EIF5 Eukaryotic translation initiation factor 5 in Homo sapiens (entries 1 to 274 of 1098)

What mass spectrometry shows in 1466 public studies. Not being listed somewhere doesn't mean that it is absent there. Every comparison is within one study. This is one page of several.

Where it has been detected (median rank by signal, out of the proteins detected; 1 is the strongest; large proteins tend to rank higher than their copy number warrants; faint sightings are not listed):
EGI-1 cells; rank 190 of 5800 (1 study)
GSC456 glioblastoma stem cells; rank 220 of 7000 (1 study)
SW1990 cells; rank 220 of 7000 (1 study)
fibroblasts (Homo sapiens with human cytomegalovirus); rank 240 of 6600 (1 study)
1321N1 cells; rank 340 of 11000 (1 study)
hESC-derived organoids; rank 280 of 7200 (1 study)
NCI-H660 cells; rank 360 of 9500 (1 study)
DU145 cells; rank 300 of 6200 (2 studies, 210 to 380)
Merkel cell carcinoma xenograft tumor (Homo sapiens with Mus musculus); rank 410 of 11000 (1 study)
THP-1 macrophages (Homo sapiens with Vaccinia virus); rank 340 of 7200 (1 study)
JJN-3 cells; rank 380 of 8400 (1 study)
HFFF-TERT fibroblasts; rank 360 of 6900 (2 studies, 150 to 580)
KG-1a cells; rank 340 of 6000 (1 study)
HFFF-TERT fibroblasts (Homo sapiens with Vaccinia virus); rank 380 of 6900 (2 studies, 140 to 620)
OCI-Ly1 cells; rank 410 of 7900 (1 study)
fibroblasts (Homo sapiens with Murine respirovirus); rank 390 of 7300 (1 study)
MDA-MB-231-LM2 cells; rank 340 of 5600 (1 study)
KM12C cells; rank 400 of 6800 (1 study)
CHP-212 cells; rank 210 of 1900 (1 study)
MEL202 R625G-DEG cells; rank 430 of 7900 (1 study)
MM6 cells; rank 390 of 5900 (1 study)
HFFF-TERT fibroblasts (Homo sapiens with human cytomegalovirus); rank 380 of 5800 (1 study)
H1792 cells; rank 280 of 2900 (1 study)
LM2 cells; rank 450 of 7400 (1 study)
lymphoma cell lines; rank 500 of 9100 (1 study)
KM12SM cells; rank 430 of 6700 (1 study)
intrahepatic cholangiocarcinoma cell lines; rank 270 of 2700 (1 study)
A549 cells (Homo sapiens with Simian adenovirus Y25 with Severe acute respiratory syndrome coronavirus 2); rank 430 of 6400 (1 study)
BT-474 cells; rank 410 of 5800 (4 studies, 240 to 570)
iPSC-derived neuronal cells; rank 490 of 7600 (1 study)
HK-2 cells (Homo sapiens with Severe acute respiratory syndrome coronavirus 2); rank 380 of 4300 (1 study)
iPSC-derived neural cells; rank 520 of 8300 (1 study)
choroid plexus organoids; rank 460 of 6300 (1 study)
articular chondrocytes; rank 500 of 7200 (1 study)
143B cells; rank 390 of 4500 (1 study)
SK-BR-3 cells; rank 440 of 5600 (3 studies, 420 to 720)
NCI-H1568 cells; rank 500 of 7200 (1 study)
HFFF2 cells (Homo sapiens with Human betaherpesvirus 5); rank 490 of 6800 (1 study)
SNU-C5 cells; rank 550 of 8000 (1 study)
NALM-6 cells; rank 560 of 8100 (1 study)
PC-3 cells; rank 470 of 5800 (10 studies, middle half 370 to 680)
SW480 cells; rank 500 of 6500 (9 studies, middle half 450 to 730)
BxPC-3 cells; rank 360 of 3300 (3 studies, 360 to 430)
RC-K8 cells; rank 560 of 7800 (1 study)
MCF7 and T47D cells; rank 550 of 7400 (1 study)
SNU-C5 cells (Homo sapiens with Escherichia coli); rank 610 of 9100 (1 study)
JeKo-1 cells; rank 480 of 5500 (1 study)
OE33 cells; rank 440 of 4600 (2 studies)
SCaBER cells; rank 480 of 5400 (1 study)
AGS cells; rank 470 of 5300 (3 studies, 460 to 600)
NCI-H2030 cells; rank 490 of 5600 (2 studies, 410 to 570)
SUM159PT cells; rank 490 of 5600 (6 studies, 190 to 780)
LP-1 cells; rank 600 of 8100 (1 study)
K562 cells; rank 510 of 5900 (23 studies, middle half 420 to 610)
K029A cells; rank 540 of 6600 (1 study)
MDA-MB-468 cells; rank 500 of 5600 (5 studies, 200 to 1100)
LPS141 cells; rank 550 of 6600 (1 study)
SaOS-2 cells; rank 500 of 5400 (2 studies, 340 to 650)
placenta barrier model; rank 580 of 7000 (1 study)
H1299 cells; rank 590 of 7300 (3 studies, 540 to 710)
hTERT RPE-1 cells; rank 580 of 7100 (3 studies, 470 to 720)
MRC-5 cells; rank 480 of 4700 (2 studies, 320 to 630)
MFM223 and MDA-MB-231 cells; rank 580 of 6900 (1 study)
KG-1 cells; rank 540 of 6000 (1 study)
BLM cells; rank 620 of 7700 (1 study)
HAP1 cells; rank 590 of 7000 (12 studies, middle half 460 to 760)
anterior lens capsule; rank 520 of 5500 (1 study)
LS1034 cells; rank 620 of 7900 (1 study)
SK-N-SH cells (Homo sapiens with Severe acute respiratory syndrome coronavirus 2); rank 480 of 4600 (1 study)
HaCaT cells (Homo sapiens with Human alphaherpesvirus 1); rank 540 of 5800 (1 study)
urothelial cells (Homo sapiens with BK polyomavirus); rank 620 of 7500 (1 study)
PC-3 and PC-3M cells; rank 370 of 2600 (1 study)
LS180 cells; rank 750 of 11000 (1 study)
Flp-In 293 cells; rank 640 of 7700 (1 study)
urothelial cells; rank 630 of 7500 (1 study)
head and neck squamous cell carcinoma tumor; rank 700 of 9200 (1 study)
Mono-Mac-6 cells; rank 570 of 6000 (1 study)
MRC-5 cells (Homo sapiens with Simian adenovirus Y25 with Severe acute respiratory syndrome coronavirus 2); rank 570 of 5900 (1 study)
VL-17A cells; rank 580 of 6100 (1 study)
pericytes (Homo sapiens with Severe acute respiratory syndrome coronavirus 2); rank 610 of 6500 (1 study)
PANC-1 and stellate cell co-culture; rank 350 of 2200 (1 study)
RD cells; rank 660 of 7700 (2 studies, 470 to 860)
Panc-1 cells; rank 550 of 5300 (7 studies, 380 to 840)
ovarian clear cell carcinoma cells; rank 590 of 6100 (1 study)
blood serum; rank 280 of 1300 (1 study)
osteoblasts; rank 640 of 7100 (1 study)
Caco-2 cells (Homo sapiens with Severe acute respiratory syndrome coronavirus 2); rank 540 of 5100 (4 studies, 420 to 900)
WPMY-1 cells; rank 420 of 3100 (1 study)
Calu-3 cells (Homo sapiens with Severe acute respiratory syndrome coronavirus 2); rank 660 of 7400 (4 studies, 480 to 830)
RKO cells; rank 560 of 5200 (9 studies, middle half 530 to 690)
AC16 cells; rank 620 of 6500 (2 studies, 550 to 690)
A549-ACE2 cells (Homo sapiens with Severe acute respiratory syndrome-related coronavirus); rank 580 of 5700 (1 study)
low-grade serous ovarian carcinoma cell lines; rank 570 of 5500 (1 study)
T24 cells; rank 510 of 4400 (4 studies, 210 to 600)
Ramos cells; rank 520 of 4500 (5 studies, 260 to 790)
telencephalic organoids; rank 600 of 5900 (1 study)
JSQ-3 cells; rank 440 of 3300 (1 study)
A549 cells (Homo sapiens with Human adenovirus C serotype 5); rank 590 of 5600 (1 study)
osteosarcoma cells; rank 660 of 7100 (1 study)
OECM-1 cells; rank 640 of 6700 (1 study)
OCI cells; rank 420 of 2900 (1 study)
Ishikawa cells; rank 580 of 5400 (2 studies, 540 to 620)
glioma stem cells; rank 670 of 7000 (3 studies, 590 to 1200)
Hs 578T cells; rank 600 of 5600 (2 studies, 210 to 980)
OV81.2 cells; rank 680 of 7200 (1 study)
U1 cells (Homo sapiens with Human immunodeficiency virus 1); rank 660 of 6400 (1 study)
1BR3-hTERT cells; rank 700 of 7400 (1 study)
GAMG cells; rank 680 of 7000 (2 studies, 660 to 710)
HEK293 Flp-In cells; rank 750 of 8400 (1 study)
iPSC-derived astrocytes (Homo sapiens with JC polyomavirus); rank 710 of 7600 (1 study)
LNCaP AI cells; rank 680 of 6700 (1 study)
SK-MEL-2 cells; rank 670 of 6600 (1 study)
cancer-associated fibroblasts; rank 680 of 6700 (2 studies, 670 to 680)
OVCAR-3 cells; rank 710 of 7300 (3 studies, 350 to 1800)
MNT-1 cells; rank 630 of 5800 (2 studies, 260 to 1000)
cultured cancer cells; rank 760 of 8300 (1 study)
H9 embryonic stem cells; rank 560 of 4600 (1 study)
SQ20B cells; rank 470 of 3200 (1 study)
SK-MEL-147 cells; rank 740 of 8000 (1 study)
luminal progenitor cells; rank 640 of 5800 (1 study)
293T cells (Homo sapiens with Severe acute respiratory syndrome coronavirus 2); rank 730 of 7600 (1 study)
renal proximal tubular epithelial cells (Homo sapiens with BK polyomavirus); rank 730 of 7500 (1 study)
LUHMES cells; rank 580 of 4700 (2 studies, 500 to 650)
AC16 cells (Homo sapiens with Severe acute respiratory syndrome coronavirus 2); rank 560 of 4400 (1 study)
iPSC-derived endothelial cells; rank 700 of 6700 (1 study)
A549 cells (Homo sapiens with Influenza A virus); rank 720 of 7100 (4 studies, 580 to 770)
trophectoderm-like cells; rank 800 of 8600 (1 study)
Flp-In T-REx 293 cells; rank 780 of 8300 (1 study)
bone marrow plasma cells; rank 600 of 4900 (2 studies, 300 to 910)
iPSC-derived dopaminergic neurons; rank 810 of 8800 (1 study)
pancreatic neuroendocrine neoplasm; rank 720 of 7000 (1 study)
dermal microvascular endothelial cells; rank 700 of 6700 (2 studies, 600 to 810)
EOL-1 cells; rank 660 of 5900 (1 study)
renal proximal tubular epithelial cells; rank 750 of 7500 (1 study)
pericytes (Homo sapiens with Human immunodeficiency virus 1 with Severe acute respiratory syndrome coronavirus 2); rank 700 of 6500 (1 study)
fibroblasts; rank 660 of 5700 (6 studies, 390 to 1500)
Ewing sarcoma cells; rank 740 of 7300 (1 study)
gastric cancer cell lines; rank 750 of 7500 (1 study)
HEK293T cells; rank 630 of 5200 (47 studies, middle half 500 to 860)
COR-L24 cells; rank 800 of 8500 (1 study)
A549-ACE2 cells (Homo sapiens with Severe acute respiratory syndrome coronavirus 2); rank 660 of 5700 (3 studies, 580 to 950)
KYSE-270 cells; rank 800 of 8300 (1 study)
colon cancer cells; rank 690 of 6100 (1 study)
embryoid bodies; rank 750 of 7200 (1 study)
iPSC-derived myoblasts; rank 670 of 5700 (1 study)
exocrine pancreas; rank 680 of 5800 (2 studies, 610 to 740)
Kasumi-1 cells; rank 600 of 4500 (3 studies, 560 to 750)
WaGa cells (Homo sapiens with Merkel cell polyomavirus); rank 570 of 4200 (1 study)
giant cell tumor of bone cells; rank 750 of 7000 (1 study)
LN-229 cells; rank 400 of 2000 (2 studies, 320 to 470)
A549-ACE2 cells; rank 670 of 5700 (3 studies, 600 to 950)
HUVEC-CS cells; rank 690 of 5900 (1 study)
MOLM-13 cells; rank 680 of 5800 (3 studies, 420 to 980)
H460 cells; rank 620 of 4800 (2 studies, 580 to 660)
embryonic stem cells; rank 750 of 7100 (6 studies, 400 to 1300)
U937 cells; rank 660 of 5400 (6 studies, 290 to 760)
induced pluripotent stem cells; rank 750 of 7000 (20 studies, middle half 580 to 940)
BeWo b30 cells; rank 570 of 4000 (1 study)
colorectal cancer organoids; rank 610 of 4600 (4 studies, 360 to 900)
MV4-11 cells; rank 720 of 6300 (6 studies, 590 to 1100)
pancreatic cancer cells; rank 720 of 6300 (3 studies, 340 to 1600)
neural progenitor cells; rank 690 of 5700 (5 studies, 440 to 1000)
U-87 MG cells; rank 660 of 5200 (4 studies, 390 to 1000)
Huh7 cells (Homo sapiens with Severe acute respiratory syndrome coronavirus 2); rank 700 of 5900 (2 studies, 400 to 1000)
A549 cells; rank 720 of 6200 (32 studies, middle half 490 to 840)
MIA PaCa-2 cells; rank 660 of 5100 (13 studies, middle half 490 to 820)
bone marrow mesenchymal stromal cells; rank 650 of 4800 (2 studies, 640 to 660)
RS4;11 cells; rank 710 of 5800 (1 study)
NCI-H929 cells; rank 860 of 8500 (1 study)
Caco-2 cells; rank 630 of 4500 (7 studies, 440 to 1000)
EA.hy926 cells; rank 830 of 7900 (2 studies, 380 to 1300)
PLB-985 cells; rank 720 of 5900 (1 study)
mesangial cells; rank 780 of 6800 (1 study)
DAOY cells; rank 730 of 5900 (2 studies, 420 to 1000)
OKF6/TERT1 cells; rank 610 of 4100 (1 study)
A2780 cells; rank 750 of 6100 (4 studies, 660 to 1200)
SW1463 cells; rank 890 of 8600 (1 study)
HUVEC; rank 740 of 6000 (7 studies, 630 to 1100)
MEG-01 cells; rank 820 of 7300 (2 studies, 410 to 1200)
medulloblastoma tumor; rank 870 of 8300 (1 study)
SKOV3-IP1 cells; rank 760 of 6300 (1 study)
SK-OV-3 cells; rank 600 of 3900 (5 studies, 350 to 670)
HFFF2 cells; rank 790 of 6700 (1 study)
HEK293T cells (Homo sapiens with Severe acute respiratory syndrome coronavirus 2); rank 700 of 5200 (1 study)
metastatic pancreatic ductal adenocarcinoma tumor; rank 810 of 7000 (1 study)
NIH:OVCAR-3 cells; rank 680 of 4900 (1 study)
H1975 cells; rank 530 of 3000 (1 study)
Jurkat cells; rank 730 of 5600 (19 studies, middle half 620 to 870)
ES-2 cells; rank 680 of 4800 (1 study)
HT-1080 cells; rank 700 of 5000 (5 studies, 500 to 1200)
blood plasma; rank 300 of 930 (2 studies, 180 to 420)
CCRF-CEM cells; rank 590 of 3600 (1 study)
prostate cancer cells; rank 830 of 7100 (3 studies, 410 to 1700)
HFFF-TERT fibroblasts (Homo sapiens with Human betaherpesvirus 5); rank 820 of 7000 (2 studies, 570 to 1100)
OE19 cells; rank 560 of 3200 (1 study)
pancreatic cancer cell lines; rank 590 of 3500 (1 study)
A549-hACE2 cells (Homo sapiens with Severe acute respiratory syndrome coronavirus 2); rank 810 of 6700 (1 study)
Calu-3 cells; rank 860 of 7400 (2 studies, 530 to 1200)
BT-549 cells; rank 760 of 5900 (4 studies, 420 to 2000)
HMC3 cells; rank 900 of 8100 (2 studies, 680 to 1100)
WM239A cells; rank 850 of 7200 (1 study)
trophoblast stem cells; rank 720 of 5200 (2 studies, 630 to 820)
KM12L4a cells; rank 750 of 5600 (1 study)
CD34+ hematopoietic stem/progenitor cells; rank 840 of 7000 (1 study)
MOLT-4 cells; rank 750 of 5600 (2 studies, 530 to 970)
HT-29 cells; rank 860 of 7100 (6 studies, 780 to 1600)
SET-2 cells; rank 780 of 5900 (1 study)
neural stem cells; rank 930 of 8400 (2 studies, 460 to 1400)
SW620 cells; rank 820 of 6500 (5 studies, 350 to 880)
naive pluripotent stem cells; rank 670 of 4300 (1 study)
HBEC3-KT cells; rank 690 of 4600 (1 study)
SCC13 cells; rank 670 of 4400 (1 study)
MCF7 cells; rank 660 of 4200 (37 studies, middle half 460 to 1000)
T-REx-293 cells; rank 860 of 7100 (2 studies, 760 to 960)
QBI-293 cells; rank 860 of 7000 (1 study)
MKL-1 cells (Homo sapiens with Merkel cell polyomavirus); rank 640 of 3900 (1 study)
synovial fibroblasts; rank 650 of 4100 (2 studies, 520 to 790)
NCI-H1650 cells; rank 600 of 3300 (1 study)
MD55A3 cells; rank 900 of 7700 (1 study)
H4 cells; rank 740 of 5100 (1 study)
VCaP cells; rank 820 of 6300 (2 studies, 610 to 1000)
RPE1 cells; rank 570 of 3000 (5 studies, 440 to 840)
mature monocyte-derived dendritic cells (Homo sapiens with human herpesvirus 2); rank 640 of 3800 (1 study)
cancer cell lines; rank 860 of 6900 (2 studies, 420 to 1300)
induced neurons; rank 790 of 5900 (5 studies, 370 to 1600)
BJ-5ta cells; rank 830 of 6400 (1 study)
DLD-1 cells; rank 680 of 4200 (8 studies, middle half 610 to 740)
pluripotent stem cells; rank 780 of 5600 (1 study)
TEX cells; rank 860 of 6800 (1 study)
NB4 cells; rank 730 of 4900 (2 studies, 680 to 780)
lung microvascular endothelial cells; rank 710 of 4600 (1 study)
MelJuSo cells; rank 740 of 5000 (2 studies, 340 to 1100)
skin organoid epidermis; rank 890 of 7100 (1 study)
double-positive cells; rank 800 of 5800 (1 study)
HMy2.C1R cells; rank 930 of 7700 (1 study)
N/TERT keratinocytes; rank 720 of 4700 (1 study)
A549-hACE2 cells; rank 870 of 6700 (1 study)
U2OS cells; rank 750 of 5000 (19 studies, middle half 630 to 870)
KGN cells; rank 680 of 4100 (3 studies, 600 to 820)
epithelial cells; rank 570 of 2900 (1 study)
A431 cells; rank 830 of 6200 (4 studies, 800 to 1700)
pluripotent stem cell-derived neurons; rank 680 of 4100 (1 study)
HepG2 cells; rank 820 of 5800 (21 studies, middle half 690 to 1000)
Ewing sarcoma xenograft tumors (Homo sapiens with Mus musculus); rank 800 of 5600 (1 study)
meibomian gland carcinoma cells; rank 660 of 3800 (1 study)
brain endothelial cells; rank 990 of 8500 (1 study)
HCC1937 cells; rank 690 of 4100 (1 study)
A673 cells; rank 830 of 5900 (2 studies, 800 to 860)
prostate cancer organoids; rank 910 of 7100 (1 study)
BT40 cells; rank 740 of 4600 (1 study)
H441 cells; rank 950 of 7600 (3 studies, 900 to 1600)
HEL92.1.7 cells; rank 840 of 5800 (1 study)
SCC61 cells; rank 630 of 3300 (1 study)
coronary artery smooth muscle cells; rank 660 of 3600 (2 studies, 640 to 670)
mature monocyte-derived dendritic cells; rank 680 of 3800 (1 study)
HEK293 cells; rank 810 of 5400 (53 studies, middle half 650 to 960)
SH-SY5Y cells; rank 930 of 7100 (15 studies, middle half 620 to 1400)
lentoid bodies; rank 1000 of 8700 (1 study)
mobilized peripheral blood CD34+ cells; rank 1000 of 8300 (1 study)
LNCaP cells; rank 860 of 6000 (7 studies, 360 to 1300)
kidney tubular epithelial cells; rank 1100 of 9200 (1 study)
bone marrow stromal cells; rank 590 of 2800 (2 studies, 550 to 640)
organotypic epidermis; rank 910 of 6700 (1 study)
MDA-MB-231 cells; rank 720 of 4200 (39 studies, middle half 540 to 920)
medulloblastoma; rank 980 of 7700 (2 studies, 850 to 1100)
endothelial colony forming cells; rank 1000 of 8300 (1 study)
mammary epithelial and breast cancer cell lines; rank 740 of 4300 (1 study)
GP2d cells; rank 890 of 6200 (1 study)
endometrium; rank 710 of 4000 (1 study)
tumor pericytes; rank 840 of 5600 (1 study)
ML-2 cells; rank 860 of 5800 (1 study)
A375 cells; rank 860 of 5800 (15 studies, middle half 760 to 920)
neurons; rank 860 of 5800 (1 study)
AMO-1 cells; rank 710 of 3900 (2 studies, 700 to 730)